## PIGW (Glucosaminyl-phosphatidylinositol-acyltransferase PIGW) in Homo sapiens

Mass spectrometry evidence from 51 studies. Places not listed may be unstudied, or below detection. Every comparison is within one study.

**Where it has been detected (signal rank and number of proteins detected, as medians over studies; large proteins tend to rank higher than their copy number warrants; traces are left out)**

anterior lens capsule; #1100 of 5500 (1 study)
IMR-90 cells; #2200 of 7500 (1 study)
prostate tumor orthograft (Homo sapiens with Mus musculus); #1700 of 2700 (1 study)
HT-29 cells; #2700 of 6400 (2 studies, 2200 to 3100)
hepatocytes; #2500 of 5200 (1 study)
Flp-In T-REx 293 cells; #3300 of 8300 (1 study)
Merkel cell carcinoma xenograft tumor (Homo sapiens with Mus musculus); #3800 of 11000 (1 study)
MDA-MB-231 cells; #2900 of 4700 (3 studies, 2800 to 4300)
T-REx-293 cells; #4100 of 8900 (1 study)
MIA PaCa-2 cells; #3900 of 7700 (2 studies, 3800 to 3900)
HEK293 cells; #4000 of 7500 (7 studies, 2600 to 7500)
CD4+ T cells; #4200 of 7700 (1 study)
LNCaP cells; #4000 of 6600 (3 studies, 3100 to 6200)
articular chondrocytes; #4300 of 7200 (1 study)
Calu-3 cells; #4400 of 7400 (1 study)
Calu-3 cells (Homo sapiens with Severe acute respiratory syndrome coronavirus 2); #4500 of 7400 (1 study)
NB1 cells; #4800 of 8300 (2 studies, 3800 to 5900)
HepG2 cells; #5000 of 8300 (4 studies, 4100 to 5900)
HEK293T cells; #4700 of 7400 (1 study)
Caco-2 cells (Homo sapiens with Severe acute respiratory syndrome coronavirus 2); #4800 of 7400 (1 study)
Caco-2 cells; #4800 of 7400 (1 study)
SH-SY5Y cells; #5000 of 7700 (2 studies, 3400 to 6500)
SW480 cells; #4800 of 6900 (1 study)
NCI-H2030 cells; #5200 of 7900 (1 study)
cultured cancer cells; #5400 of 8300 (1 study)
KYSE-270 cells; #5600 of 8300 (1 study)
iPSC-derived dopaminergic neurons; #6100 of 8800 (1 study)

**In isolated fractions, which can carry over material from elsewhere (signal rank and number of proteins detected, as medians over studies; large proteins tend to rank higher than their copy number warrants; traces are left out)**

IMR-90 cells, soluble fraction; #1400 of 7100 (1 study)

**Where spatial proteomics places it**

endoplasmic reticulum; U2OS cells, HEK293 cells
endoplasmic reticulum membrane; HEK293 cells
cytosol (UniProt gives endoplasmic reticulum); iNeurons

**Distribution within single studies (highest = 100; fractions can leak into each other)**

fractions of MDA-MB-231 cells: motile vesicles 100, blebbisomes 63, large extracellular vesicles 52, small extracellular vesicles 9

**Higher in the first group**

cultured human cells (FamC set) | Torin plus ATR inhibitor vs Torin alone | 1.4× (n=4)
human HCT-116 colon cancer cells | CB039 (24 h) vs DMSO | 5.3× (n=4)
human HMC3 microglial cells | narciclasine (24 h) vs DMSO | 1.7× (n=3)
human LNCaP prostate cancer cells vs human RWPE-1 benign prostate epithelial cells | LNCaP prostate cancer cells vs benign RWPE-1 cells, both in MEM | 4.6× (n=3)

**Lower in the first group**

adrenal gland tissue from children | adrenocortical tumour vs normal adrenal tissue | 1.9× (n=32)
human HCC827 lung adenocarcinoma cells | gefitinib-resistant HCC827/GR vs parental HCC827 | quantified only in HCC827 parental (n=3)
human HEK293 cells | COX6B1 knockout vs wild type | 1.8× (n=3)
proliferative early-passage human IMR90 lung fibroblasts | serum starvation (0.01% FBS, 1 day) vs complete medium | 1.6× (n=3)
membrane proteins from human lung adenocarcinoma cell lines | CL1-5 cell line vs CL1-0 cell line | quantified only in CL1-0 (n=3)
human PaTu-8902 pancreatic cancer cells | 5 uM brequinar (24 h) vs DMSO | 1.6× (n=3)

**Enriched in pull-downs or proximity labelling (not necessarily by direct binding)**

anti-FLAG pull-downs from human Huh7 cells expressing FLAG-tagged dengue virus envelope protein | wild-type envelope pull-down vs control pull-down | quantified only in Huh7 WT E (n=3)

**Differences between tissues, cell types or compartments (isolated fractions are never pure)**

extracellular vesicles from human MDA-MB-231 breast cancer cells | MoVes vs small EVs | 12× higher (n=3)

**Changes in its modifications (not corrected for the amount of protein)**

S424 phosphorylation (Q7Z7B1): human DLD-1 cells | 10% serum (10 min) vs untreated | 16× higher (n=4)